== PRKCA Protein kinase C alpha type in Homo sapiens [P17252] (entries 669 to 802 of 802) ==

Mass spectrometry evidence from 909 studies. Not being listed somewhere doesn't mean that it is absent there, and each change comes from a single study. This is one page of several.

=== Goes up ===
  10 nM R1881 vs ethanol vehicle [human LNCaP cells grown in charcoal-stripped serum medium]: 2.3× (n=3)
  compound T (48 h) vs DMSO [human LNCaP cells]: 1.6× (n=3)
  CL1-5 cell line vs CL1-0 cell line [membrane proteins from human lung adenocarcinoma cell lines]: 5.4× (n=3)
  TGF-β1 (10 days) vs untreated [human MCF10A cells]: 1.5× (n=2)
  3T3-L1A-derived extracellular vesicles (2 µg/ml, 48 h) vs untreated [human MCF-7 breast cancer cells]: 2.2× (n=9)
  long-term estrogen-deprived (LTED) vs parental, both serum-starved and unstimulated [human MCF7 breast cancer cells]: 2.2× (n=3)
  tamoxifen-resistant (TAMR) vs parental, both serum-starved and unstimulated [human MCF7 breast cancer cells]: 3.3× (n=3)
  tamoxifen-resistant (TAMR) cells with 4-hydroxytamoxifen vs parental cells in normal medium [human MCF7 breast cancer cells]: 2.7× (n=3)
  long-term estrogen deprivation vs parental regular medium [human MCF7 breast cancer cells]: 1.7× (n=3)
  MDA-MB-231 triple-negative breast cancer cells vs non-tumorigenic MCF-10A cells [human MDA-MB-231 breast cancer cells vs human MCF-10A breast epithelial cells]: 25× (n=9)
  radioresistant vs parental (radiosensitive) [human MDA-MB-231 triple-negative breast cancer cells]: 1.6× (n=3)
  doxycycline-induced EWSR1-FLI1 knockdown vs untreated [human MHH-ES-1 Ewing sarcoma cells with doxycycline-inducible EWSR1-FLI1 shRNA]: 3.5× (n=3)
  interleukin-4 (M2a polarisation) vs M-CSF-only control [surface proteins of human monocyte-derived macrophages differentiated in culture from CD14+ blood monocytes]: 2.1× (n=2)
  day 59 duct-like organoids vs day 13 pancreatic progenitors [pancreatic cells differentiated in vitro from human embryonic stem cell line HUES8]: 4.4× (n=3)
  signet ring carcinoma cells vs non-cancerous epithelial cells [laser-microdissected cells from formalin-fixed prostate tissue of a patient with signet ring cell carcinoma]: 2.6× (n=3)
  ZNF217 knockout vs wild type [human RC-K8 lymphoma cell clones]: 3× (n=4)
  doxycycline-induced EWSR1-FLI1 knockdown vs untreated [human RD-ES Ewing sarcoma cells with doxycycline-inducible EWSR1-FLI1 shRNA]: 2.1× (n=3)
  48 h after enzymatic dissociation vs undissociated monolayer [human induced pluripotent stem cell-derived retinal pigment epithelium monolayers]: 1.4× (n=3)
  EZH2 inhibitor vs DMSO [human SU-DHL-6 diffuse large B cell lymphoma cells]: 1.5× (n=4)
  DOT1L inhibitor plus EZH2 inhibitor vs DMSO [human SU-DHL-6 diffuse large B cell lymphoma cells]: 2.1× (n=4)
  SW620 vs SW480 cells [human SW620 colorectal adenocarcinoma cells vs human SW480 colorectal adenocarcinoma cells]: 2.2× (n=3)
  TBXT-inhibiting DARPin D4 vs control DARPin E3_5, both with non-targeting sgRNA [human UM-Chor1 chordoma cells expressing Cas9]: 2.2× (n=3)
  TBXT-inhibiting DARPin D4 vs control DARPin E3_5, both with IGFBP3 knockout [human UM-Chor1 chordoma cells expressing Cas9]: 1.9× (n=3)
  1 nM R1881 for 28 h vs DMSO [human VCaP prostate cancer cells after 2 days in hormone-deprived medium]: 1.5× (n=3)

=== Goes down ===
  dBET6-resistant vs parental [human A1847 ovarian cancer cells]: 2× (n=4)
  PRDX6 knockdown vs control siRNA, both with 4 Gy ionizing radiation [human A549 lung carcinoma cells]: 1.6× (n=3)
  osteogenic induction for 14 days vs growth medium (day 0), mock control cells [human ASC/TERT1 adipose-derived mesenchymal stem cells carrying an empty vector]: 2.2× (n=3)
  osteogenic induction for 14 days vs growth medium (day 0), control shRNA cells [human ASC/TERT1 adipose-derived mesenchymal stem cells carrying a control shRNA vector]: 1.9× (n=3)
  7 days storage vs immediate processing, citrate tube [large extracellular vesicles isolated from blood plasma of healthy adults]: 11× (n=3)
  prototypic OROV BeAn infection vs mock [brain organoids derived from human induced pluripotent stem cells]: 1.6× (n=3)
  triple-negative breast tumor vs matched adjacent non-tumor tissue [surgically resected breast tissue from patients with triple-negative breast cancer]: 1.8× (n=9)
  colon tumour vs non-tumour mucosa [extracellular vesicles isolated from the interstitium of human colon tissue]: 1.6× (n=10)
  colorectal cancer tumor vs adjacent normal tissue [colon tissue from colorectal cancer patients]: 1.5× (n=45)
  invasive carcinoma vs FOXJ1-negative epithelium [laser-microdissected epithelial cells from human fallopian tube lesions and high-grade serous carcinoma]: 1.8× (n=6)
  HCMV infection (72 h) vs mock, in wild-type cells [human HFF-1 foreskin fibroblasts]: 1.9× (n=4)
  HCMV infection (72 h) vs mock, in ZAP knockout cells [human HFF-1 foreskin fibroblasts]: 1.8× (n=4)
  day 4 vs day 0 of neuronal differentiation [H9 human embryonic stem cells differentiating into induced neurons by NGN2 induction]: 1.4× (n=2)
  day 6 vs day 0 of neuronal differentiation [H9 human embryonic stem cells differentiating into induced neurons by NGN2 induction]: 1.4× (n=2)
  iPSC 201B7 vs parental dermal fibroblasts [human induced pluripotent stem cells 201B7 vs human dermal fibroblasts HDF1388 in culture]: 5.4× (n=3)
  day 3 of neuronal differentiation vs undifferentiated iPSCs [human KOLF2.1J iPSCs differentiated into neurons in culture]: 2× (n=5)
  day 1 vs day 0 of doxycycline-induced NGN3 differentiation [human NGN3-inducible iPSC-derived neurons (NGN3m line) differentiated in culture]: quantified only in Day 0 (n=3)
  day 3 vs day 0 of doxycycline-induced NGN3 differentiation [human NGN3-inducible iPSC-derived neurons (NGN3m line) differentiated in culture]: quantified only in Day 0 (n=3)
  day 5 vs day 0 of doxycycline-induced NGN3 differentiation [human NGN3-inducible iPSC-derived neurons (NGN3m line) differentiated in culture]: quantified only in Day 0 (n=3)
  erdafitinib-resistant vs parental [human JMSU1 bladder cancer cells]: 1.6× (n=3)
  day 34 vs day 22 of differentiation [kidney organoids differentiated from human induced pluripotent stem cells]: 1.6× (n=3)
  differentiation day 3 (72 h) vs proliferating myoblasts (day -1) [immortalized human KM155C25 skeletal muscle satellite cells]: 1.4× (n=3)
  differentiation day 4 (96 h) vs proliferating myoblasts (day -1) [immortalized human KM155C25 skeletal muscle satellite cells]: 1.5× (n=3)
  lung tumor vs normal tumor-adjacent tissue [lung tissue of non-small cell lung cancer patients]: 1.6× (n=25)
  squamous cell carcinoma vs adenocarcinoma [early-stage non-small cell lung cancer tumours]: 1.4× (n=32)
  formalin-fixed paraffin-embedded vs fresh frozen preservation [WHO grade I meningioma tumour tissue from patients]: 2.1× (n=8)
  day 10 vs day 1 of differentiation, without IGF1 [primary human myotubes differentiated in culture from skeletal muscle myoblasts in serum-free medium]: 1.6× (n=4)
  long-term zinc treatment vs untreated [human PC-3 prostate cancer cells]: 1.8× (n=3)
  10 µM TCBPS vs DMSO (8 days) [in vitro differentiated human SGBS adipocytes]: 1.7× (n=4)
  sacsin knockout vs wild type [cell surface proteins of human SH-SY5Y cells]: 2.4× (n=3)
  differentiated vs undifferentiated, wild type [human SH-SY5Y neuroblastoma cells]: 3.8× (n=3)
  FT671 vs DMSO, undifferentiated [human SH-SY5Y neuroblastoma cells]: 1.8× (n=3)
  retinoic acid then retinoic acid plus TPA in 10% FBS for 6 days vs undifferentiated [human SH-SY5Y neuroblastoma cells]: 8.8× (n=3)
  retinoic acid in 3% FBS for 6 days vs undifferentiated [human SH-SY5Y neuroblastoma cells]: 2.1× (n=3)
  retinoic acid then retinoic acid plus TPA in 3% FBS for 6 days vs undifferentiated [human SH-SY5Y neuroblastoma cells]: 15× (n=3)
  3% FBS vs 10% FBS, both with retinoic acid for 6 days [human SH-SY5Y neuroblastoma cells]: 2× (n=3)
  differentiation for 10 days vs undifferentiated, wild type [human SH-SY5Y neuroblastoma cells]: 1.7× (n=3)
  PMA-differentiated M0 macrophages vs undifferentiated THP-1 monocytes [PMA-differentiated human THP-1 macrophages vs human THP-1 cells]: 1.8× (n=3)

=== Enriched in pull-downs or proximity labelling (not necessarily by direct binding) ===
  PIH1D1 BioID vs EGFP BioID, with FBS [streptavidin pull-downs of BioID-labelled proteins from human Flp-In T-REx 293 cells]: quantified only in PIH1D1 FBS (n=3)
  CD47 pull-down vs control vector [anti-HA pull-downs from human glioblastoma cells]: 2.7× (n=3)
  wild-type envelope pull-down vs control pull-down [anti-FLAG pull-downs from human HaCaT keratinocytes expressing FLAG-tagged dengue virus envelope protein]: quantified only in HaCaT WT E (n=3)
  BioID2-RPA1 pull-down vs parental cells without bait, untreated [streptavidin pull-downs of biotinylated proteins from human HEK293 Flp-In T-REx cells]: quantified only in RPA1 untreated (n=3)
  MCP-BEL1-VP16x2 pull-down vs unfused MCP pull-down [anti-FLAG pull-downs from human HEK293T cells expressing dCas9 and a CXCR4-targeting gRNA]: quantified only in BEL1-VP16x2 (n=4)
  IRE1α-TurboID vs V5-TurboID control, both with DMSO [streptavidin pull-downs of biotinylated proteins from human HMC-1.2 mast cell leukemia cells expressing IRE1α-TurboID vs streptavidin pull-downs of biotinylated proteins from human HMC-1.2 mast cell leukemia cells expressing V5-TurboID]: quantified only in IRE1a DMSO (n=3)
  GFP-TPX2 pull-down vs GFP alone [anti-GFP pull-downs from human U2OS cells]: quantified only in GFP-TPX2 (n=3)
  APEX2-ULK1-K46I vs APEX2 alone, both tethered to mitochondria [APEX2 proximity-labelling streptavidin pull-downs from human U2OS Flp-In T-REx cells expressing mitochondria-anchored FRB-FIS1]: 3.1× (n=3)
  Myc-PKC alpha wild-type pull-down vs empty vector pull-down [anti-Myc pull-downs from human U87MG glioblastoma cells transfected with Myc-tagged PKC alpha constructs]: 27000× (n=3)
  Myc-PKC alpha D463H pull-down vs empty vector pull-down [anti-Myc pull-downs from human U87MG glioblastoma cells transfected with Myc-tagged PKC alpha constructs]: 15000× (n=3)

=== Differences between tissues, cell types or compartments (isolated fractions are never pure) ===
  late vs early endosomes, infected without amphotericin B [Homo sapiens A549 cells]: 1.5× higher (n=3)
  blood outgrowth endothelial cells vs umbilical vein endothelial cells, both untreated [Homo sapiens]: 2.6× higher (n=3)
  cancer-associated fibroblasts vs cancer cell lines [Homo sapiens]: 3.8× higher (n=3)
  MAIT cells vs non-MAIT CD3+ T cells [FACS-sorted T cell populations from peripheral blood of healthy adult volunteers]: 3.3× lower (n=3)
  MAIT cells vs non-MAIT CD8+ T cells [FACS-sorted T cell populations from peripheral blood of healthy adult volunteers]: 2.5× lower (n=3)
  nucleus vs cytosol, resting cells [Homo sapiens CD4+ T cells]: 4.1× lower (n=3)
  membrane/organelle fraction vs cytosol, resting cells [Homo sapiens CD4+ T cells]: 3.9× lower (n=3)
  isolated cerebral vessels vs bulk cortical tissue [cortical brain tissue of healthy adult humans]: 2.8× lower (n=4)
  fibroblasts vs embryonic stem cells [Homo sapiens]: 6.2× higher (n=3)
  fibroblasts vs iPSCs [Homo sapiens]: 9.6× higher (n=3)
  foreskin fibroblasts vs H9 embryonic stem cells [Homo sapiens]: 3.2× higher (n=3)
  foreskin fibroblasts vs HS980 embryonic stem cells [Homo sapiens]: 5.1× higher (n=3)
  nuclear vs cytoplasmic fraction, mock-infected [Homo sapiens foreskin fibroblasts]: 8.5× lower (n=3)
  immortalized HCMEC/D3 cells vs primary HBMVEC [Homo sapiens]: 1.6× higher (n=3)
  nuclear fraction vs cytoplasmic fraction [Homo sapiens HEK293F cells]: quantified only in cytoplasm input (n=4)
  HT-29 cells vs iPSCs [Homo sapiens]: 1.6× higher (n=3)
  HUVECs vs iPSCs [Homo sapiens]: 3.3× higher (n=3)
  30,000 g pellet vs 10,000 g pellet [extracellular vesicles from conditioned medium of human Jurkat cells]: 1.8× higher (n=3)
  100,000 g pellet vs 10,000 g pellet [extracellular vesicles from conditioned medium of human Jurkat cells]: 3.3× higher (n=3)
  CD44-negative GLAST-negative oligodendrocyte-like cells vs CD44-positive GLAST-positive astrocyte-like cells [sorted cells of the IDH1-mutant astrocytoma-derived line LGG275 after growth factor withdrawal]: 1.8× lower (n=3)
  MoVes vs small EVs [extracellular vesicles from human MDA-MB-231 breast cancer cells]: 2.1× higher (n=3)
  hSYN1::dTomato+ neurons vs SOX2::EGFP+ progenitors at day 40 [Homo sapiens]: 1.5× higher (n=3)
  hSYN1::dTomato+ neurons vs SOX2::EGFP+ progenitors at day 60 [Homo sapiens]: 1.3× higher (n=3)
  hSYN1::dTomato+ neurons vs SOX2::EGFP+ progenitors at day 120 [Homo sapiens]: 1.4× lower (n=3)
  regulatory T cells vs conventional CD4+ T cells [Homo sapiens]: 2.1× lower (n=3)
  skull vs vertebra [Homo sapiens]: 1.5× higher (n=15)
  small extracellular vesicles vs cell lysate [human SW620 colorectal cancer cells]: quantified only in SW620 sEV (n=3)
  large extracellular vesicles vs cell lysate [human SW620 colorectal cancer cells]: quantified only in SW620 lEV (n=3)
  extracellular vesicles vs whole cell lysate [Homo sapiens trophectoderm stem cells]: 1.5× higher (n=6)
  whole adipose tissue vs stromal vascular fraction [Homo sapiens]: 2.1× lower (n=7)

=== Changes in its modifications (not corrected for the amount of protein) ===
  K628 acetylation (P17252): HDAC3 knockout with catalytically inactive HDAC3 vs wild type [human HAP1 cells]: 1.4× higher (n=3)
  S10 phosphorylation (P17252): 10% serum (10 min) vs untreated [human cardiac myocytes (HCM) in culture]: 7.1× lower (n=4)
  S10 phosphorylation (P17252): cisplatin for 24 h vs untreated, V5-CT45 cells [human OVCAR5 ovarian cancer cells]: 2.2× lower (n=4)
  S10 phosphorylation (P17252): USP7 inhibitor (4 h) vs untreated [human retinal pigment epithelial cells]: 1.3× lower (n=2)
  S10 phosphorylation (P17252): okadaic acid vs untreated [human retinal pigment epithelial cells]: 1.3× lower (n=3)
  S13 phosphorylation (P17252): cisplatin for 24 h vs untreated, V5-CT45 cells [human OVCAR5 ovarian cancer cells]: 2.9× lower (n=4)
  S226 phosphorylation (P17252): ZNF217 knockout vs wild type [human RC-K8 lymphoma cell clones]: 5.5× higher (n=4)
  S226 phosphorylation (P17252): DYRK1A(WT)-SFB overexpression vs parental [human RPE-1 retinal pigment epithelial cells]: 1.7× higher (n=4)
  S226 phosphorylation (P17252): kinase-dead DYRK1A(K188R)-SFB vs wild-type DYRK1A-SFB overexpression [human RPE-1 retinal pigment epithelial cells]: 1.8× lower (n=4)
  S226 phosphorylation (P17252): 2 µM rosiglitazone vs solvent control [differentiated human SGBS adipocytes at day 12]: 3× higher (n=4)
  S226 phosphorylation (P17252): differentiated adipocytes (solvent) vs preadipocytes [differentiated human SGBS adipocytes at day 12 vs human SGBS preadipocytes]: 6.4× lower (n=4)
  S319 phosphorylation (P17252): cisplatin for 24 h vs untreated, V5 control cells [human OVCAR5 ovarian cancer cells]: quantified only in V5 untreated (n=4)
  S319 phosphorylation (P17252): 1 day vs 0 min of differentiation [human pluripotent stem cells differentiating into cerebral organoids]: 1.4× lower (n=4)
  S319 phosphorylation (P17252): 4 days vs 0 min of differentiation [human pluripotent stem cells differentiating into cerebral organoids]: 1.8× lower (n=4)
  S319 phosphorylation (P17252): LB-100 (4 µM, 12 h) vs untreated [human SW-480 colorectal adenocarcinoma cells]: 1.5× higher (n=4)
  S321 phosphorylation (P17252): DYRK1B-SFB overexpression (doxycycline, 36 h) vs DYRK1B control line [human RPE1 epithelial cells]: 1.4× lower (n=2)
  S321 phosphorylation (P17252): 4 days vs 0 min of differentiation [human pluripotent stem cells differentiating into cerebral organoids]: 1.6× lower (n=4)
  S651 phosphorylation (P17252): differentiated adipocytes (solvent) vs preadipocytes [differentiated human SGBS adipocytes at day 12 vs human SGBS preadipocytes]: 2.4× higher (n=4)
  S657 phosphorylation (P17252): differentiated adipocytes (solvent) vs preadipocytes [differentiated human SGBS adipocytes at day 12 vs human SGBS preadipocytes]: 3.2× higher (n=4)
  S670 phosphorylation (P17252): 2 µM rosiglitazone vs solvent control [differentiated human SGBS adipocytes at day 12]: 4× lower (n=4)
  T228 phosphorylation (P17252): DYRK1A(WT)-SFB overexpression vs parental [human RPE-1 retinal pigment epithelial cells]: 1.9× higher (n=4)
  T228 phosphorylation (P17252): kinase-dead DYRK1A(K188R)-SFB vs wild-type DYRK1A-SFB overexpression [human RPE-1 retinal pigment epithelial cells]: 2× lower (n=4)
  T495 phosphorylation (P17252): 10% serum (10 min) vs untreated [human ML-1 cells]: 16× lower (n=4)
  T497 phosphorylation (P17252): activation for 6 h vs unstimulated [human Jurkat T cells]: 2× lower (n=3)
  T497 phosphorylation (P17252): cisplatin for 24 h vs untreated, V5-CT45 cells [human OVCAR5 ovarian cancer cells]: 1.6× lower (n=4)
  T497 phosphorylation (P17252): vvDD-IL2 vaccinia virus infection vs mock [human PANC-1 pancreatic carcinoma cells]: 1.4× lower (n=4)
  T501 phosphorylation (P17252): CRP-XL (10 µg/ml, 5 min) vs resting [washed blood platelets from healthy adult volunteers]: 1.4× lower (n=5)
  T638 phosphorylation (P17252): SARS-CoV-2 infection (24 h) vs mock [human A549-ACE2 cells]: 1.5× higher (n=3)
  T638 phosphorylation (P17252): cisplatin for 24 h vs untreated, V5 control cells [human OVCAR5 ovarian cancer cells]: 3.3× lower (n=4)
  T638 phosphorylation (P17252): differentiated adipocytes (solvent) vs preadipocytes [differentiated human SGBS adipocytes at day 12 vs human SGBS preadipocytes]: 3.3× higher (n=4)
  Y195 phosphotyrosine (P17252): CRP-XL (10 µg/ml, 5 min) vs resting [washed blood platelets from healthy adult volunteers]: 1.5× lower (n=5)
  Y504 phosphorylation (P17252): 10% serum (10 min) vs untreated [human DLD-1 cells]: 3.2× lower (n=4)